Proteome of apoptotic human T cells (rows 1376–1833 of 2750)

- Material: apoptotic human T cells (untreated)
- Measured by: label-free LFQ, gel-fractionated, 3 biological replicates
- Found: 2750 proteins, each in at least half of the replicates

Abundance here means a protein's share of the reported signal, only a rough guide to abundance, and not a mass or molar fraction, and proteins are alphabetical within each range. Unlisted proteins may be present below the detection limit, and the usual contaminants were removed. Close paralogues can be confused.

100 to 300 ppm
- ABCB7
- DRG1
- EWSR1
- GNAS
- NCOA5
- NDUFA2
- NUDT11/NUDT10
- NUDT3
- SEC23A
- TSPAN7

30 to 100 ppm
- ABCB10
- ABHD10
- ACACA
- ACAD9
- ACTR10
- ADD1
- ADK
- ADPRS
- AGFG1
- AGK
- AK3
- ALG5
- AMPD2
- ANAPC1
- AP2M1
- AP3S1
- ARF6
- ARHGAP1
- ARHGAP15
- ARHGEF1
- ARHGEF2
- ARL2
- ARPC1A
- ASH2L
- ATAD1
- ATG3
- ATP2A2
- ATP2B4
- ATP6V1C1
- BAG6
- BCAT2
- BCCIP
- BCKDHA
- BET1
- BET1L
- BRK1
- BTF3L4
- CAMK4
- CASP2
- CASP6
- CBX1
- CCAR1
- CCDC167
- CD81
- CDC73
- CDK2
- CDK5
- CDK9
- CGGBP1
- CHMP2A
- CHMP6
- CIAO1
- CIAO2B
- CIRBP
- CKAP4
- CLASP2
- CLINT1
- CLPTM1L
- CLPX
- CLUH
- CNOT1
- CNOT9
- COMMD2
- COMMD4
- COMT
- CORO7
- COX20
- CPNE1
- CPNE3
- CPPED1
- CPSF3
- CPSF7
- CPT1A
- CSNK2A1/CSNK2A3
- CSTF1
- CSTF3
- CTNNBL1
- CUL1
- CUL2
- CUL3
- CUL4B
- CYFIP2
- DCPS
- DCTN2
- DCTPP1
- DDAH2
- DDI2
- DDX23
- DIS3
- DLST
- DNAJB11
- DNAJC11
- DNAJC9
- DNM1L
- DNPEP
- DPF2
- DPM1
- DR1
- DTD1
- DYNC1I2
- ECHDC1
- ECI2
- EHD1
- EIF2B2
- EIF4E2
- ELP1
- EMC2
- EMC4
- EMC8
- EPB41L2
- ERAP2
- ERG28
- ERI3
- ERP44
- ETHE1
- ETNK1
- EXOC8
- EXOSC6
- FAF1
- FAHD2A/FAHD2B
- FAM136A
- FBL
- FECH
- FKBP8
- FMC1
- FMNL1
- FTO
- G3BP2
- GAMT
- GATAD2A
- GCLC
- GCN1
- GCSH
- GGH
- GHITM
- GINS1
- GINS2
- GINS3
- GINS4
- GLRX5
- GMDS
- GNAI3
- GNL1
- GOLGA3
- GPHN
- GPKOW
- GPX4
- GRAP2
- GRK2
- GSTZ1
- GTF2B
- GTF2F2
- HDDC2
- HDHD2
- HDHD5
- HEATR1
- HEBP2
- HEXB
- HIBADH
- HIBCH
- HIGD1A
- HIKESHI
- HK1
- HMBS
- HNRNPUL2
- HSDL2
- HSPA14
- HUWE1
- ICAM2
- ICAM3
- IFI35
- IFT25
- IPO4
- IPO9
- IQGAP2
- IST1
- IVD
- IWS1
- KATNA1
- KGD4
- KIF4A
- KPNA1
- KPNA4
- KYAT3
- LAMTOR1
- LAMTOR2
- LAMTOR4
- LAMTOR5
- LARP1
- LCMT1
- LIN7C
- LNPEP
- LONP1
- LRBA
- LRRC47
- LSM7
- LYPLAL1
- MACROD1
- MAPK3
- MBLAC2
- MCMBP
- MED18
- METAP1
- MFF
- MICOS13
- MIEN1
- MIX23
- MMAB
- MOCS2
- MOGS
- MPC1
- MPDU1
- MRPL1
- MRPL11
- MRPL13
- MRPS26
- MRPS34
- MRRF
- MSI2
- MTA1
- MTX2
- MYO18A
- MYO1G
- NAE1
- NAGK
- NCBP1
- NCKAP1L
- NDRG3
- NDUFA13
- NDUFA7
- NDUFA8
- NDUFAB1
- NDUFB10
- NDUFB3
- NDUFB5
- NDUFB6
- NDUFB9
- NDUFS1
- NDUFS2
- NDUFS8
- NDUFV2
- NECAP2
- NEK7
- NEK9
- NIF3L1
- NMT1
- NOC2L
- NPC2
- NPLOC4
- NQO2
- NRM
- NSF
- NT5C
- NT5C2
- NT5DC1
- NUDCD1
- NUDT8
- NUP107
- NUP155
- NUP160
- NUP188
- NUP54
- OAT
- OGDH
- ORMDL1
- OSBP
- OXSR1
- PABPC4
- PACSIN2
- PAF1
- PAIP1
- PCBD1
- PCYT2
- PDAP1
- PDCL3
- PDS5B
- PDXK
- PDXP
- PEF1
- PFDN6
- PGP
- PGRMC2
- PITHD1
- PITRM1
- PKN1
- PLCB3
- PLCG2
- PM20D2
- PMM2
- PNPO
- POLDIP2
- POLR1A
- POLR1D
- POLR2A
- POLR2B
- POLR2G
- POLR2J/POLR2J2/POLR2J3
- POLR2L
- POMP
- PPIL3
- PPM1A
- PPME1
- PPP1CB
- PPP1CC
- PPP1R8
- PPP2R1B
- PPP2R2A
- PPP4C
- PPP4R2
- PREB
- PRKAG1
- PRKAR2A
- PRPF31
- PRPSAP1
- PTP4A2
- PTPN1
- PTPN6
- PYGB
- QNG1
- QPRT
- RAB2B
- RAB4A
- RABGGTB
- RABIF
- RAC3
- RAD50
- RANBP3
- RBM25
- RBM26
- RBM39
- RBX1
- RDX
- REEP5
- REXO2
- RFC3
- RNF114
- RNF20
- RNPS1
- RO60
- RP2
- RPL32
- RPP30
- RPS27L
- SAMM50
- SCAMP1
- SCML2
- SCO1
- SCRN1
- SDHC
- SEC11C
- SEC24C
- SELENOF
- SEPHS1
- SH3GL1
- SLC16A1
- SLC1A5
- SLC25A10
- SLC25A22
- SLC29A1
- SMARCA5
- SMARCB1
- SMARCC2
- SMARCD2
- SMCHD1
- SMU1
- SNX2
- SNX27
- SNX5
- SNX6
- SOAT1
- SPC25
- SPCS1
- SQOR
- SRP72
- SRPRB
- SRSF11
- SSU72
- STAG2
- STAT1
- STAT3
- STEEP1
- STK26
- STT3A
- STT3B
- STXBP2
- SUCLA2
- SUMO3
- SUPT5H
- SYNE1
- SYPL1
- TAPBP
- TBCE
- TERF2IP
- THOC1
- THOC2
- THOC6
- TIMM17A
- TIMM17B
- TIMM23/TIMM23B
- TM9SF2
- TM9SF3
- TMEM126A
- TMEM43
- TMX2
- TNFAIP8
- TNPO3
- TOMM34
- TOMM70
- TPRKB
- TRAM1
- TRAPPC1
- TRAPPC4
- TRIP13
- TSFM
- TSG101
- TTI1
- TUBG1/TUBG2
- UBE2O
- UBE2R2
- UBE3A
- UBFD1
- UBL4A
- UBQLN1
- UBR4
- UCHL5
- UFM1
- UGP2
- UMPS
- UNC13D
- UQCC1
- UROD
- USP39
- VAMP5
- VKORC1L1
- VPS13C
- VPS26A
- VPS28
- VPS4A
- VPS4B
- XPO7
- XPOT
- XRCC1
- YRDC
- YY1
- ZMPSTE24
- ZNF207
- ZPR1
- ZRANB2